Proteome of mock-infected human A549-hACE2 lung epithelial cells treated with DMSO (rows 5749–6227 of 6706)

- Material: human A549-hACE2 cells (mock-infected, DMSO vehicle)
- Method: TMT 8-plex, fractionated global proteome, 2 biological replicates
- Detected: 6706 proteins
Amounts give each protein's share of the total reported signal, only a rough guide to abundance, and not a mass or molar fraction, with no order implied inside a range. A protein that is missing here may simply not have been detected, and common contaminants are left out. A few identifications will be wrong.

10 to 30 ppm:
- ABHD4 ((Lyso)-N-acylphosphatidylethanolamine lipase)
- ABL2 (Tyrosine-protein kinase ABL2)
- ACSM3 (Acyl-coenzyme A synthetase ACSM3, mitochondrial)
- ADGRG6 (Adhesion G-protein coupled receptor G6)
- AGO1/AGO3/AGO4 (Protein argonaute-1)
- AGPAT3 (1-acyl-sn-glycerol-3-phosphate acyltransferase gamma)
- ALKBH1 (Nucleic acid dioxygenase ALKBH1)
- AMZ2 (Archaemetzincin-2)
- APOBEC3C (DNA dC->dU-editing enzyme APOBEC-3C)
- ARHGEF16 (Rho guanine nucleotide exchange factor 16)
- ARL14EP (ARL14 effector protein)
- ARL5B (ADP-ribosylation factor-like protein 5B)
- ARL6IP6 (ADP-ribosylation factor-like protein 6-interacting protein 6)
- ARPC1A (Actin-related protein 2/3 complex subunit 1A)
- ARV1 (Protein ARV1)
- ASF1A (Histone chaperone ASF1A)
- ATAD5 (ATPase family AAA domain-containing protein 5)
- ATG101 (Autophagy-related protein 101)
- ATP11B (Phospholipid-transporting ATPase IF)
- B3GAT3 (Galactosylgalactosylxylosylprotein 3-beta-glucuronosyltransferase 3)
- BMPR1A (Bone morphogenetic protein receptor type-1A)
- C1orf122 (Uncharacterized protein C1orf122)
- C1orf198 (Uncharacterized protein C1orf198)
- C2orf69 (Mitochondrial protein C2orf69)
- C6orf89 (Bombesin receptor-activated protein C6orf89)
- CA13 (Carbonic anhydrase 13)
- CADM4 (Cell adhesion molecule 4)
- CARD19 (Caspase recruitment domain-containing protein 19)
- CBLB (E3 ubiquitin-protein ligase CBL-B)
- CBLL1 (E3 ubiquitin-protein ligase Hakai)
- CCDC71L (Coiled-coil domain-containing protein 71L)
- CCNA2 (Cyclin-A2)
- CDCA7L (Cell division cycle-associated 7-like protein)
- CDK4 (Cyclin-dependent kinase 4)
- CENPU (Centromere protein U)
- CEP350 (Centrosome-associated protein 350)
- CEP43 (Centrosomal protein 43)
- CHCHD6 (MICOS complex subunit MIC25)
- CHTF18 (Chromosome transmission fidelity protein 18 homolog)
- CLN3 (Battenin)
- CMTM4 (CKLF-like MARVEL transmembrane domain-containing protein 4)
- CNOT6 (CCR4-NOT transcription complex subunit 6)
- CRADD (Death domain-containing protein CRADD)
- CTU1 (Cytoplasmic tRNA 2-thiolation protein 1)
- CWC27 (Spliceosome-associated protein CWC27 homolog)
- DAXX (Death domain-associated protein 6)
- DCAF6 (DDB1- and CUL4-associated factor 6)
- DCUN1D4 (DCN1-like protein 4)
- DDHD1 (Phospholipase DDHD1)
- DGUOK (Deoxyguanosine kinase, mitochondrial)
- DIP2A (Disco-interacting protein 2 homolog A)
- DMAC2 (Distal membrane-arm assembly complex protein 2)
- DNAH7 (Dynein axonemal heavy chain 7)
- DPYSL3 (Dihydropyrimidinase-related protein 3)
- DUSP1 (Dual specificity protein phosphatase 1)
- EBAG9 (Receptor-binding cancer antigen expressed on SiSo cells)
- EBP (3-beta-hydroxysteroid-Delta(8),Delta(7)-isomerase)
- ECSIT (Evolutionarily conserved signaling intermediate in Toll pathway, mitochondrial)
- EPB41L4A (Band 4.1-like protein 4A)
- EVL (Ena/VASP-like protein)
- FAM168A (Protein FAM168A)
- FAM241A (Uncharacterized protein FAM241A)
- FAM241B (Protein FAM241B)
- FANCB (Fanconi anemia group B protein)
- FIGNL1 (Fidgetin-like protein 1)
- FSTL3 (Follistatin-related protein 3)
- GALC (Galactocerebrosidase)
- GCHFR (GTP cyclohydrolase 1 feedback regulatory protein)
- GDPD1 (Lysophospholipase D GDPD1)
- GEMIN6 (Gem-associated protein 6)
- GEMIN7 (Gem-associated protein 7)
- GEMIN8 (Gem-associated protein 8)
- GINM1 (Glycoprotein integral membrane protein 1)
- GKAP1 (G kinase-anchoring protein 1)
- GLRX2 (Glutaredoxin-2, mitochondrial)
- GMEB2 (Glucocorticoid modulatory element-binding protein 2)
- GNPTG (N-acetylglucosamine-1-phosphotransferase subunit gamma)
- GPN3 (GPN-loop GTPase 3)
- GTF2H3 (General transcription factor IIH subunit 3)
- GTF3C6 (General transcription factor 3C polypeptide 6)
- GTPBP3 (5-taurinomethyluridine-[tRNA] synthase subunit GTPB3, mitochondrial)
- GZF1 (GDNF-inducible zinc finger protein 1)
- HECTD4 (Probable E3 ubiquitin-protein ligase HECTD4)
- HERC5 (E3 ISG15--protein ligase HERC5)
- HID1 (Protein HID1)
- HMG20B (SWI/SNF-related matrix-associated actin-dependent regulator of chromatin subfamily E member 1-related)
- HNF1B (Hepatocyte nuclear factor 1-beta)
- HYCC1 (Hyccin)
- IFITM2/IFITM1/IFITM3 (Interferon-induced transmembrane protein 2)
- ITM2C (Integral membrane protein 2C)
- KANSL3 (KAT8 regulatory NSL complex subunit 3)
- KBTBD4 (Kelch repeat and BTB domain-containing protein 4)
- KCNAB2 (Voltage-gated potassium channel subunit beta-2)
- KCTD3 (BTB/POZ domain-containing protein KCTD3)
- KDELR1/KDELR2 (ER lumen protein-retaining receptor 1)
- KHDC4 (KH homology domain-containing protein 4)
- KHNYN (Protein KHNYN)
- KLF16 (Krueppel-like factor 16)
- KNSTRN (Small kinetochore-associated protein)
- KRIT1 (Krev interaction trapped protein 1)
- LAGE3 (EKC/KEOPS complex subunit LAGE3)
- LAMTOR4 (Ragulator complex protein LAMTOR4)
- LAPTM4A (Lysosomal-associated transmembrane protein 4A)
- LGALSL (Galectin-related protein)
- LGMN (Legumain)
- LGR4 (Leucine-rich repeat-containing G-protein coupled receptor 4)
- LIN7A (Protein lin-7 homolog A)
- LRP6 (Low-density lipoprotein receptor-related protein 6)
- LRRK2 (Leucine-rich repeat serine/threonine-protein kinase 2)
- MAD2L1BP (MAD2L1-binding protein)
- MAP3K2 (Mitogen-activated protein kinase kinase kinase 2)
- MARS2 (Methionine--tRNA ligase, mitochondrial)
- MB (Myoglobin)
- MBD1 (Methyl-CpG-binding domain protein 1)
- MBD4 (Methyl-CpG-binding domain protein 4)
- MED10 (Mediator of RNA polymerase II transcription subunit 10)
- MED11 (Mediator of RNA polymerase II transcription subunit 11)
- MED30 (Mediator of RNA polymerase II transcription subunit 30)
- MEGF8 (Multiple epidermal growth factor-like domains protein 8)
- MELK (Maternal embryonic leucine zipper kinase)
- MFSD1 (Lysosomal dipeptide transporter MFSD1)
- MFSD10 (Major facilitator superfamily domain-containing protein 10)
- MFSD6 (Major facilitator superfamily domain-containing protein 6)
- MLLT11 (Protein AF1q)
- MT-ND4 (NADH-ubiquinone oxidoreductase chain 4)
- MT-ND5 (NADH-ubiquinone oxidoreductase chain 5)
- MYRF (Myelin regulatory factor)
- MZT1 (Mitotic-spindle organizing protein 1)
- NAA38 (N-alpha-acetyltransferase 38, NatC auxiliary subunit)
- NAB2/NAB1 (NGFI-A-binding protein 2)
- NAT9 (Alpha/beta-tubulin-N-acetyltransferase 9)
- NCKIPSD (NCK-interacting protein with SH3 domain)
- NDUFB2 (NADH dehydrogenase [ubiquinone] 1 beta subcomplex subunit 2, mitochondrial)
- NEDD9 (Enhancer of filamentation 1)
- NEIL2 (Endonuclease 8-like 2)
- NETO2 (Neuropilin and tolloid-like protein 2)
- NEU1 (Sialidase-1)
- NFYA (Nuclear transcription factor Y subunit alpha)
- NIPA2/NIPAL1 (Magnesium transporter NIPA2)
- NLRX1 (NLR family member X1)
- NME7 (Nucleoside diphosphate kinase homolog 7)
- NMNAT1 (Nicotinamide/nicotinic acid mononucleotide adenylyltransferase 1)
- NOMO3 (BOS complex subunit NOMO3)
- NOS1AP (Carboxyl-terminal PDZ ligand of neuronal nitric oxide synthase protein)
- NUAK2 (NUAK family SNF1-like kinase 2)
- NUDT14 (Uridine diphosphate glucose pyrophosphatase NUDT14)
- OGFOD2 (2-oxoglutarate and iron-dependent oxygenase domain-containing protein 2)
- OSBPL10 (Oxysterol-binding protein-related protein 10)
- PALM2AKAP2 (PALM2-AKAP2 fusion protein)
- PASK (PAS domain-containing serine/threonine-protein kinase)
- PCDHA12/PCDHAC1/PCDHA8/… (Protocadherin alpha-12)
- PCMTD1 (Protein-L-isoaspartate O-methyltransferase domain-containing protein 1)
- PCYOX1L (Prenylcysteine oxidase 1-like)
- PEAK1 (Inactive tyrosine-protein kinase PEAK1)
- PEX13 (Peroxisomal membrane protein PEX13)
- PHF8 (Histone lysine demethylase PHF8)
- PIK3R1 (Phosphatidylinositol 3-kinase regulatory subunit alpha)
- PLEKHA3 (Pleckstrin homology domain-containing family A member 3)
- PODXL (Podocalyxin)
- POFUT2 (GDP-fucose protein O-fucosyltransferase 2)
- POLR2K (DNA-directed RNA polymerases I, II, and III subunit RPABC4)
- POMK (Protein O-mannose kinase)
- POP5 (Ribonuclease P/MRP protein subunit POP5)
- PPP1R12B (Protein phosphatase 1 regulatory subunit 12B)
- PPP1R3D (Protein phosphatase 1 regulatory subunit 3D)
- PRAG1 (Inactive tyrosine-protein kinase PRAG1)
- PRMT9 (Protein arginine N-methyltransferase 9)
- PSMG3 (Proteasome assembly chaperone 3)
- PTGES (Prostaglandin E synthase)
- RAB15 (Ras-related protein Rab-15)
- RAB33B (Ras-related protein Rab-33B)
- RAB3A (Ras-related protein Rab-3A)
- RABEPK (Rab9 effector protein with kelch motifs)
- RAD17 (Cell cycle checkpoint protein RAD17)
- RGPD8/RGPD5 (RANBP2-like and GRIP domain-containing protein 8)
- RIMKLB (Beta-citrylglutamate synthase B)
- RIT1 (GTP-binding protein Rit1)
- RLIM (E3 ubiquitin-protein ligase RLIM)
- RNF185 (E3 ubiquitin-protein ligase RNF185)
- RNF5 (E3 ubiquitin-protein ligase RNF5)
- RNF7 (RING-box protein 2)
- RP9 (Retinitis pigmentosa 9 protein)
- RSBN1 (Lysine-specific demethylase 9)
- SARAF (Store-operated calcium entry-associated regulatory factor)
- SEC14L1 (SEC14-like protein 1)
- SERGEF (Secretion-regulating guanine nucleotide exchange factor)
- SERINC5 (Serine incorporator 5)
- SHQ1 (Protein SHQ1 homolog)
- SIPA1L1 (Signal-induced proliferation-associated 1-like protein 1)
- SLC25A32 (Solute carrier family 25 member 32)
- SLC25A36 (Solute carrier family 25 member 36)
- SLC25A51/SLC25A52 (Mitochondrial nicotinamide adenine dinucleotide transporter SLC25A51)
- SLC26A6 (Solute carrier family 26 member 6)
- SLC27A1 (Long-chain fatty acid transport protein 1)
- SLC30A7 (Zinc transporter 7)
- SLX9 (Ribosome biogenesis protein SLX9 homolog)
- SMOX (Spermine oxidase)
- SPG11 (Spatacsin)
- SPOUT1 (28S rRNA (uridine-N(3))-methyltransferase)
- SREK1IP1 (Protein SREK1IP1)
- ST3GAL4 (CMP-N-acetylneuraminate-beta-galactosamide-alpha-2,3-sialyltransferase 4)
- STARD10 (START domain-containing protein 10)
- STRA6 (Receptor for retinol uptake STRA6)
- STX10 (Syntaxin-10)
- STX3 (Syntaxin-3)
- STXBP4 (Syntaxin-binding protein 4)
- SUFU (Suppressor of fused homolog)
- TADA3 (Transcriptional adapter 3)
- TAF1L/TAF1 (Transcription initiation factor TFIID subunit 1-like)
- TAF5 (Transcription initiation factor TFIID subunit 5)
- TAF6L (TAF6-like RNA polymerase II p300/CBP-associated factor-associated factor 65 kDa subunit 6L)
- TAMM41 (Phosphatidate cytidylyltransferase, mitochondrial)
- TBC1D2B (TBC1 domain family member 2B)
- TBX18 (T-box transcription factor TBX18)
- TCEAL1 (Transcription elongation factor A protein-like 1)
- TDG (G/T mismatch-specific thymine DNA glycosylase)
- TEX2 (Testis-expressed protein 2)
- TGIF1 (Homeobox protein TGIF1)
- TIPIN (TIMELESS-interacting protein)
- TMEM131 (Transmembrane protein 131)
- TMEM168 (Transmembrane protein 168)
- TMEM238 (Transmembrane protein 238)
- TMEM259 (Membralin)
- TMEM50A (Transmembrane protein 50A)
- TMEM9B (Transmembrane protein 9B)
- TMX4 (Thioredoxin-related transmembrane protein 4)
- TNFAIP8 (Tumor necrosis factor alpha-induced protein 8)
- TNRC6A (Trinucleotide repeat-containing gene 6A protein)
- TOR1B (Torsin-1B)
- TRAF6 (TNF receptor-associated factor 6)
- TRAPPC10 (Trafficking protein particle complex subunit 10)
- TRIT1 (tRNA dimethylallyltransferase)
- TSEN54 (tRNA-splicing endonuclease subunit Sen54)
- TTC7A (Tetratricopeptide repeat protein 7A)
- TXNDC15 (Thioredoxin domain-containing protein 15)
- TYW3 (tRNA wybutosine-synthesizing protein 3 homolog)
- UBE2B (Ubiquitin-conjugating enzyme E2 B)
- UBE2D1/UBE2D4 (Ubiquitin-conjugating enzyme E2 D1)
- UNC93B1 (Protein unc-93 homolog B1)
- USP33 (Ubiquitin carboxyl-terminal hydrolase 33)
- WBP4 (WW domain-binding protein 4)
- WDR45 (WD repeat domain phosphoinositide-interacting protein 4)
- WDR73 (Integrator complex assembly factor WDR73)
- WWP2 (NEDD4-like E3 ubiquitin-protein ligase WWP2)
- XPO6 (Exportin-6)
- XRCC3 (DNA repair protein XRCC3)
- XYLT2 (Xylosyltransferase 2)
- YIF1B (Protein YIF1)
- ZC3H12A (Endoribonuclease ZC3H12A)
- ZDHHC17 (Palmitoyltransferase ZDHHC17)
- ZFP36L1 (mRNA decay activator protein ZFP36L1)
- ZFYVE27 (Protrudin)
- ZNF292 (Zinc finger protein 292)
- ZNF740 (Zinc finger protein 740)
- ZNRF2 (E3 ubiquitin-protein ligase ZNRF2)
- ZSWIM8 (Zinc finger SWIM domain-containing protein 8)
- ZYG11B (Protein zyg-11 homolog B)

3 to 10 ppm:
- A6NM71 (PRA1 family protein)
- ABCD1 (ATP-binding cassette sub-family D member 1)
- ABHD6 (Monoacylglycerol lipase ABHD6)
- ACTR8 (Actin-related protein 8)
- ADAT1 (tRNA-specific adenosine deaminase 1)
- ADCK1 (AarF domain-containing protein kinase 1)
- ADGRL3 (Latrophilin-3)
- AFAP1L2 (Actin filament-associated protein 1-like 2)
- AGAP3 (Arf-GAP with GTPase, ANK repeat and PH domain-containing protein 3)
- AGPAT1 (1-acyl-sn-glycerol-3-phosphate acyltransferase alpha)
- AIRIM (AFG2-interacting ribosome maturation factor)
- AMOTL2 (Angiomotin-like protein 2)
- ANGEL2 (Protein angel homolog 2)
- ANKHD1-EIF4EBP3 (ANKHD1-EIF4EBP3 readthrough)
- ANKRD10 (Ankyrin repeat domain-containing protein 10)
- ANKRD13A (Ankyrin repeat domain-containing protein 13A)
- ANKS4B (Ankyrin repeat and SAM domain-containing protein 4B)
- ANTKMT (Adenine nucleotide translocase lysine N-methyltransferase)
- AP1S2 (AP-1 complex subunit sigma-2)
- AP1S3 (AP-1 complex subunit sigma-3)
- ARFGEF3 (Brefeldin A-inhibited guanine nucleotide-exchange protein 3)
- ARSD (Arylsulfatase D)
- ATF7IP (Activating transcription factor 7-interacting protein 1)
- ATG4C (Cysteine protease ATG4C)
- ATP1A3 (Sodium/potassium-transporting ATPase subunit alpha-3)
- AXL (Tyrosine-protein kinase receptor UFO)
- B4GALT7 (Beta-1,4-galactosyltransferase 7)
- B9D1 (B9 domain-containing protein 1)
- BAIAP2 (BAR/IMD domain-containing adapter protein 2)
- BCAR3 (Breast cancer anti-estrogen resistance protein 3)
- BCL7B/BCL7A (B-cell CLL/lymphoma 7 protein family member B)
- BRAF (Serine/threonine-protein kinase B-raf)
- BTBD1 (BTB/POZ domain-containing protein 1)
- BUD13 (BUD13 homolog)
- C19orf12 (Protein C19orf12)
- C1orf43 (Protein C1orf43)
- C1orf52 (UPF0690 protein C1orf52)
- C2orf72 (Uncharacterized protein C2orf72)
- C3orf33 (Protein C3orf33)
- C4BPB (C4b-binding protein beta chain)
- CARD8 (Caspase recruitment domain-containing protein 8)
- CARNMT1 (Carnosine N-methyltransferase)
- CCDC102A (Coiled-coil domain-containing protein 102A)
- CCDC117 (Coiled-coil domain-containing protein 117)
- CCDC77 (Coiled-coil domain-containing protein 77)
- CCNC (Cyclin-C)
- CCNL1 (Cyclin-L1)
- CCSER2 (Serine-rich coiled-coil domain-containing protein 2)
- CDKN3 (Cyclin-dependent kinase inhibitor 3)
- CDR2 (Cerebellar degeneration-related protein 2)
- CENPN (Centromere protein N)
- CEP192 (Centrosomal protein of 192 kDa)
- CHD6 (Chromodomain-helicase-DNA-binding protein 6)
- CHML (Rab proteins geranylgeranyltransferase component A 2)
- CHURC1-FNTB (Protein farnesyltransferase subunit beta)
- CKAP2 (Cytoskeleton-associated protein 2)
- CKB (Creatine kinase B-type)
- CLDN1 (Claudin-1)
- CMTM6 (CKLF-like MARVEL transmembrane domain-containing protein 6)
- COA5 (Cytochrome c oxidase assembly factor 5)
- COX6A1 (Cytochrome c oxidase subunit 6A1, mitochondrial)
- CP (Ceruloplasmin)
- CRTC2 (CREB-regulated transcription coactivator 2)
- CST1/CST4 (Cystatin-SN)
- CTSS (Cathepsin S)
- CUL7 (Cullin-7)
- CYBC1 (Cytochrome b-245 chaperone 1)
- CYFIP2 (Cytoplasmic FMR1-interacting protein 2)
- DCDC2 (Doublecortin domain-containing protein 2)
- DDR1 (Epithelial discoidin domain-containing receptor 1)
- DDX60 (Probable ATP-dependent RNA helicase DDX60)
- DHDDS (Dehydrodolichyl diphosphate synthase complex subunit DHDDS)
- DIPK1A (Divergent protein kinase domain 1A)
- DNAJC5 (DnaJ homolog subfamily C member 5)
- DNM3 (Dynamin-3)
- DVL1/DVL1P1 (Segment polarity protein dishevelled homolog DVL-1)
- DYNC2H1 (Cytoplasmic dynein 2 heavy chain 1)
- ENGASE (Cytosolic endo-beta-N-acetylglucosaminidase)
- ERCC6 (Chimeric ERCC6-PGBD3 protein)
- FAM120B (Constitutive coactivator of peroxisome proliferator-activated receptor gamma)
- FBXO11 (F-box only protein 11)
- FBXW11 (F-box/WD repeat-containing protein 11)
- FCHSD2 (F-BAR and double SH3 domains protein 2)
- FIRRM (FIGNL1-interacting regulator of recombination and mitosis)
- FLCN (Folliculin)
- GARRE1 (Granule associated Rac and RHOG effector protein 1)
- GBP2 (Guanylate-binding protein 2)
- GEN1 (Flap endonuclease GEN homolog 1)
- GPRC5B (G-protein coupled receptor family C group 5 member B)
- GTF2IRD1 (General transcription factor II-I repeat domain-containing protein 1)
- GTPBP8 (GTP-binding protein 8)
- HERPUD1 (Homocysteine-responsive endoplasmic reticulum-resident ubiquitin-like domain member 1 protein)
- HMGXB4 (HMG domain-containing protein 4)
- HSPBAP1 (HSPB1-associated protein 1)
- ID1 (DNA-binding protein inhibitor ID-1)
- IFIT3 (Interferon-induced protein with tetratricopeptide repeats 3)
- IFT140 (Intraflagellar transport protein 140 homolog)
- IFT20 (Intraflagellar transport protein 20 homolog)
- IFT43 (Intraflagellar transport protein 43 homolog)
- IMPACT (Protein IMPACT)
- IQSEC1 (IQ motif and SEC7 domain-containing protein 1)
- ITFG1 (T-cell immunomodulatory protein)
- JMJD1C (Probable JmjC domain-containing histone demethylation protein 2C)
- JMY (Junction-mediating and -regulatory protein)
- JUNB (Transcription factor JunB)
- KANSL2 (KAT8 regulatory NSL complex subunit 2)
- KDM5B (Lysine-specific demethylase 5B)
- KDM6A (Lysine-specific demethylase 6A)
- KIFAP3 (Kinesin-associated protein 3)
- KIRREL1 (Kin of IRRE-like protein 1)
- LRCH4 (Leucine-rich repeat and calponin homology domain-containing protein 4)
- LTBP1 (Latent-transforming growth factor beta-binding protein 1)
- MBLAC1 (Metallo-beta-lactamase domain-containing protein 1)
- MCC (Colorectal mutant cancer protein)
- MCL1 (Induced myeloid leukemia cell differentiation protein Mcl-1)
- MFHAS1 (Malignant fibrous histiocytoma-amplified sequence 1)
- MINDY3 (Ubiquitin carboxyl-terminal hydrolase MINDY-3)
- MITD1 (MIT domain-containing protein 1)
- MRPS18C (Small ribosomal subunit protein bS18m)
- MTCL2 (Microtubule cross-linking factor 2)
- MTERF1 (Transcription termination factor 1, mitochondrial)
- MTMR14 (Phosphatidylinositol-3,5-bisphosphate 3-phosphatase MTMR14)
- MTO1 (5-taurinomethyluridine-[tRNA] synthase subunit MTO1, mitochondrial)
- NABP2/NABP1 (SOSS complex subunit B1)
- NAF1 (H/ACA ribonucleoprotein complex non-core subunit NAF1)
- NAGA (Alpha-N-acetylgalactosaminidase)
- NCOA6 (Nuclear receptor coactivator 6)
- NEK4 (Serine/threonine-protein kinase Nek4)
- NFATC3 (Nuclear factor of activated T-cells, cytoplasmic 3)
- NFKBIA (NF-kappa-B inhibitor alpha)
- NKAP/NKAPL (NF-kappa-B-activating protein)
- NKTR (NK-tumor recognition protein)
- NR2F6 (Nuclear receptor subfamily 2 group F member 6)
- NR4A3 (Nuclear receptor subfamily 4 group A member 3)
- NRDE2 (Nuclear exosome regulator NRDE2)
- NTAN1 (Protein N-terminal asparagine amidohydrolase)
- OFD1 (Centriole and centriolar satellite protein OFD1)
- OPHN1 (Oligophrenin-1)
- PANK3 (Pantothenate kinase 3)
- PARPBP (PCNA-interacting partner)
- PHKA2 (Phosphorylase b kinase regulatory subunit alpha, liver isoform)
- PIK3CB (Phosphatidylinositol 4,5-bisphosphate 3-kinase catalytic subunit beta isoform)
- PIKFYVE (1-phosphatidylinositol 3-phosphate 5-kinase)
- PIP4P2 (Type 2 phosphatidylinositol 4,5-bisphosphate 4-phosphatase)
- PLCD1 (1-phosphatidylinositol 4,5-bisphosphate phosphodiesterase delta-1)
- PLPP1 (Phospholipid phosphatase 1)
- POLE2 (DNA polymerase epsilon subunit 2)
- POLR3F (DNA-directed RNA polymerase III subunit RPC6)
- PPP3CC (Serine/threonine-protein phosphatase 2B catalytic subunit gamma isoform)
- PRKAB2 (5'-AMP-activated protein kinase subunit beta-2)
- PTTG3P/PTTG1/PTTG2 (Putative pituitary tumor-transforming gene 3 protein)
- PUS7L (Pseudouridylate synthase PUS7L)
- RAB43 (Ras-related protein Rab-43)
- RERE (Arginine-glutamic acid dipeptide repeats protein)
- RHBDF2 (Inactive rhomboid protein 2)
- RIGI (Antiviral innate immune response receptor RIG-I)
- RMC1 (Regulator of MON1-CCZ1 complex)
- RPS6KB2 (Ribosomal protein S6 kinase beta-2)
- RUFY2 (RUN and FYVE domain-containing protein 2)
- SAMD9 (Sterile alpha motif domain-containing protein 9)
- SCAP (Sterol regulatory element-binding protein cleavage-activating protein)
- SCFD2 (Sec1 family domain-containing protein 2)
- SDHAF4 (Succinate dehydrogenase assembly factor 4, mitochondrial)
- SEC14L2 (SEC14-like protein 2)
- SEZ6L2 (Seizure 6-like protein 2)
- SGCE (Epsilon-sarcoglycan)
- SGSH (N-sulphoglucosamine sulphohydrolase)
- SIGMAR1 (Sigma non-opioid intracellular receptor 1)
- SINHCAF (SIN3-HDAC complex-associated factor)
- SLC11A2 (Natural resistance-associated macrophage protein 2)
- SLC30A9 (Proton-coupled zinc antiporter SLC30A9, mitochondrial)
- SLC5A6 (Sodium-dependent multivitamin transporter)
- SLC7A1 (High affinity cationic amino acid transporter 1)
- SLC7A6OS (Probable RNA polymerase II nuclear localization protein SLC7A6OS)
- SMURF1/SMURF2 (E3 ubiquitin-protein ligase SMURF1)
- SMYD2 (N-lysine methyltransferase SMYD2)
- SNAP47 (Synaptosomal-associated protein 47)
- SNCA (Alpha-synuclein)
- SPDL1 (Protein Spindly)
- SPNS1 (Protein spinster homolog 1)
- SPP1 (Osteopontin)
- STEAP1 (STEAP1 protein)
- STK35/PDIK1L (Serine/threonine-protein kinase 35)
- SUMF1 (Formylglycine-generating enzyme)
- TADA2B (Transcriptional adapter 2-beta)
- TAF8 (Transcription initiation factor TFIID subunit 8)
- TBC1D10A (TBC1 domain family member 10A)
- TBC1D20 (TBC1 domain family member 20)
- TBCEL (Tubulin-specific chaperone cofactor E-like protein)
- TCF20 (Transcription factor 20)
- TENM3 (Teneurin-3)
- THBS1 (Thrombospondin-1)
- TM2D3 (TM2 domain-containing protein 3)
- TMEM41A (Transmembrane protein 41A)
- TMEM63B (Mechanosensitive cation channel TMEM63B)
- TMEM70 (Transmembrane protein 70, mitochondrial)
- TNFRSF10D (Tumor necrosis factor receptor superfamily member 10D)
- TOP3A (DNA topoisomerase 3-alpha)
- TPCN1 (Two pore channel protein 1)
- TRIM13 (E3 ubiquitin-protein ligase TRIM13)
- TRIM2 (Tripartite motif-containing protein 2)
- TRIQK (Triple QxxK/R motif-containing protein)
- TSC1 (Hamartin)
- TUBGCP4 (Gamma-tubulin complex component 4)
- TUFT1 (Tuftelin)
- TVP23B/TVP23C (Golgi apparatus membrane protein TVP23 homolog B)
- TXNRD3 (Thioredoxin reductase 3)
- UBIAD1 (UbiA prenyltransferase domain-containing protein 1)
- ULK1/ULK2 (Serine/threonine-protein kinase ULK1)
- USF2 (Upstream stimulatory factor 2)
- USP40 (Ubiquitin carboxyl-terminal hydrolase 40)
- WDR45B (WD repeat domain phosphoinositide-interacting protein 3)
- WDR76 (WD repeat-containing protein 76)
- WNK2 (Serine/threonine-protein kinase WNK2)
- ZBTB11 (Zinc finger and BTB domain-containing protein 11)
- ZCCHC17 (Zinc finger CCHC domain-containing protein 17)
- ZFAND3 (AN1-type zinc finger protein 3)
- ZFYVE9 (Zinc finger FYVE domain-containing protein 9)
- ZHX1 (Zinc fingers and homeoboxes protein 1)
- ZNF146 (Zinc finger protein OZF)
- ZNF219 (Zinc finger protein 219)
- ZNF629 (Zinc finger protein 629)